Xenopus tropicalis Charged multivesicular body protein 4b (chmp4b) [Q6GL11]

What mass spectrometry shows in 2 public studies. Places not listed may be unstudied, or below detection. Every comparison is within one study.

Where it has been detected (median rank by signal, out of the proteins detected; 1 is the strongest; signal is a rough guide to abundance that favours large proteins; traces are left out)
  back skin [rank 1100 of 2100 (1 study)]
  embryo [rank 1100 of 1900 (1 study)]
  toe tip [rank 1300 of 2300 (1 study)]